## PRDX6 knockout versus parental human SNU475 hepatocarcinoma cells

Peroxiredoxin 6 (PRDX6) is a 1-Cys peroxiredoxin that reduces phospholipid hydroperoxides and also has phospholipase A2 and lysophosphatidylcholine acyltransferase activities. A PRDX6 knockout was made in the mesenchymal hepatocarcinoma line SNU475 by CRISPR/Cas9 and a single clone lacking the protein was compared with the parental cells under the same culture conditions. The knockout cells show lipid peroxidation, mitochondrial dysfunction and reduced growth, migration and invasion.

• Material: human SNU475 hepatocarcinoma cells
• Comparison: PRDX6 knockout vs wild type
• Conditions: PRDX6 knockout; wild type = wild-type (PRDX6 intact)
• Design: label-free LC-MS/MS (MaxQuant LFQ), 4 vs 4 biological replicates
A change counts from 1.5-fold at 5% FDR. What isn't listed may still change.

Of 948 proteins tested, 29 were higher and 44 lower in “PRDX6 knockout” than in “wild type”.

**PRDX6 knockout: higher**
ASNS (Asparagine synthetase [glutamine-hydrolyzing]): 17×, 4/4 agree, q=7e-05; CARS1 (Cysteine--tRNA ligase, cytoplasmic): 3.8×, 4/4 agree, q=0.002; PSAT1 (Phosphoserine aminotransferase): 3.7×, 4/4 agree, q=0.003; PHGDH (D-3-phosphoglycerate dehydrogenase): 2.6×, 4/4 agree, q=8e-05; UAP1 (UDP-N-acetylhexosamine pyrophosphorylase): 2.6×, 4/4 agree, q=0.02; FABP5 (Fatty acid-binding protein 5): 2.3×, 4/4 agree, q=0.004; GARS1 (Glycine--tRNA ligase): 2.1×, 4/4 agree, q=0.003; YARS1 (Tyrosine--tRNA ligase, cytoplasmic): 2.1×, 4/4 agree, q=0.01; PML (Protein PML): 2.1×, 3/3 agree, q=0.01; TPD52 (Tumor protein D52): 2×, 4/4 agree, q=0.0008; SRRT (Serrate RNA effector molecule homolog): 1.9×, 4/4 agree, q=0.02; KLC2 (Kinesin light chain 2): 1.9×, 4/4 agree, q=0.02; STIP1 (Stress-induced-phosphoprotein 1): 1.9×, 4/4 agree, q=0.002; IPO5 (Importin-5): 1.8×, 4/4 agree, q=0.02; PFAS (Phosphoribosylformylglycinamidine synthase): 1.8×, 4/4 agree, q=0.02; GFPT1 (Glutamine--fructose-6-phosphate aminotransferase [isomerizing] 1): 1.7×, 4/4 agree, q=0.01; PRDX5 (Peroxiredoxin-5, mitochondrial): 1.7×, 4/4 agree, q=0.004; AARS1 (Alanine--tRNA ligase, cytoplasmic): 1.7×, 4/4 agree, q=0.006; CSE1L (Exportin-2): 1.7×, 4/4 agree, q=0.007; CAVIN1 (Caveolae-associated protein 1): 1.7×, 4/4 agree, q=0.02; TARS1 (Threonine--tRNA ligase 1, cytoplasmic): 1.6×, 4/4 agree, q=0.01; SND1 (Staphylococcal nuclease domain-containing protein 1): 1.6×, 4/4 agree, q=0.01; NUP93 (Nuclear pore complex protein Nup93): 1.6×, 4/4 agree, q=0.04.
MARS1 (Methionine--tRNA ligase, cytoplasmic): 1.6×, 4/4 agree, q=0.02; ARHGEF2 (Rho guanine nucleotide exchange factor 2): 1.5×, 4/4 agree, q=0.04; HSP90AB1 (Heat shock protein HSP 90-beta): 1.5×, 4/4 agree, q=0.03.

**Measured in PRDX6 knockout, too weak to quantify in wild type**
SFN (14-3-3 protein sigma): 4/4 replicates; KYNU (Kynureninase): 4/4 replicates; RCN1 (Reticulocalbin-1): 4/4 replicates.

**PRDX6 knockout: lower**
ALDH1A1 (Aldehyde dehydrogenase 1A1): 18×, 4/4 agree, q=7e-05; ANXA6 (Annexin A6): 4.5×, 3/3 agree, q=0.001; FTL (Ferritin light chain): 4.2×, 4/4 agree, q=0.0008; ANXA11 (Annexin A11): 2.8×, 2/2 agree, q=0.004; GBP1 (Guanylate-binding protein 1): 2.8×, 3/3 agree, q=0.02; KRT18 (Keratin, type I cytoskeletal 18): 2.7×, 4/4 agree, q=0.002; HMGCS1 (Hydroxymethylglutaryl-CoA synthase, cytoplasmic): 2.4×, 4/4 agree, q=0.001; SERPINB9 (Serpin B9): 2.4×, 4/4 agree, q=0.004; SELENBP1 (Methanethiol oxidase): 2.4×, 4/4 agree, q=0.001; HSPA2 (Heat shock-related 70 kDa protein 2): 2.4×, 4/4 agree, q=0.006; ACTC1/ACTA2/ACTA1/… (Actin, alpha cardiac muscle 1): 2.4×, 4/4 agree, q=0.02.
AKAP12 (A-kinase anchor protein 12): 2.4×, 4/4 agree, q=0.02; DSTN (Destrin): 2.3×, 4/4 agree, q=0.0008; KRT8 (Keratin, type II cytoskeletal 8): 2.3×, 4/4 agree, q=0.002; SULT1A1/SULT1A2 (Sulfotransferase 1A1): 2.2×, 4/4 agree, q=0.005; PDLIM1 (PDZ and LIM domain protein 1): 2.1×, 4/4 agree, q=0.0008; FHL2 (Four and a half LIM domains protein 2): 2×, 4/4 agree, q=0.009; PPP5C (Serine/threonine-protein phosphatase 5): 2×, 4/4 agree, q=0.03; PEPD (Xaa-Pro dipeptidase): 1.9×, 4/4 agree, q=0.01; ANXA2/ANXA2P2 (Annexin A2): 1.9×, 4/4 agree, q=0.01; GSTM1/GSTM4 (Glutathione S-transferase Mu 1): 1.8×, 4/4 agree, q=0.003; CSTB (Cystatin-B): 1.8×, 4/4 agree, q=0.002.
EPHX1 (Epoxide hydrolase 1): 1.8×, 4/4 agree, q=0.03; AKR1C3 (Aldo-keto reductase family 1 member C3): 1.8×, 4/4 agree, q=0.01; FDPS (Farnesyl pyrophosphate synthase): 1.8×, 4/4 agree, q=0.004; APRT (Adenine phosphoribosyltransferase): 1.8×, 4/4 agree, q=0.004; TXNRD1 (Thioredoxin reductase 1, cytoplasmic): 1.7×, 4/4 agree, q=0.04; IDI1 (Isopentenyl-diphosphate Delta-isomerase 1): 1.6×, 4/4 agree, q=0.01; ADSS2 (Adenylosuccinate synthetase isozyme 2): 1.6×, 4/4 agree, q=0.01; TPM1 (Tropomyosin alpha-1 chain): 1.6×, 4/4 agree, q=0.009; AKR1C1 (Aldo-keto reductase family 1 member C1): 1.6×, 4/4 agree, q=0.007; AKR1C2 (Aldo-keto reductase family 1 member C2): 1.6×, 4/4 agree, q=0.02; MAP1A (Microtubule-associated protein 1A): 1.6×, 4/4 agree, q=0.008.
CKB (Creatine kinase B-type): 1.6×, 3/3 agree, q=0.01; FH (Fumarate hydratase, mitochondrial): 1.6×, 4/4 agree, q=0.04; SOD1 (Superoxide dismutase [Cu-Zn]): 1.6×, 4/4 agree, q=0.01; PFN2 (Profilin): 1.6×, 4/4 agree, q=0.02; FLNA (Filamin A): 1.5×, 4/4 agree, q=0.005; TALDO1 (Transaldolase): 1.5×, 4/4 agree, q=0.008; BLVRB (Flavin reductase (NADPH)): 1.5×, 4/4 agree, q=0.009; LAP3 (Cytosol aminopeptidase): 1.5×, 4/4 agree, q=0.02.

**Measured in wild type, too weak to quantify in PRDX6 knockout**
PRDX6 (Peroxiredoxin-6): 4/4 replicates; LAMB1 (Laminin subunit beta-1): 4/4 replicates; LAMC1 (Laminin subunit gamma-1): 4/4 replicates.

Asparagine synthetase rises most strongly, together with serine-synthesis enzymes (PSAT1, PHGDH) and several cytoplasmic aminoacyl-tRNA synthetases, a pattern typical of the ATF4-driven amino acid stress response; mevalonate-pathway enzymes (HMGCS1, FDPS, IDI1), keratins 8 and 18, ALDH1A1 and NRF2-type targets such as TXNRD1 and AKR1C3 fall. The knockout is one clone isolated by limiting dilution, so some differences, such as the large drop in ALDH1A1 or the loss of laminin chains, may reflect clonal variation rather than PRDX6 loss itself.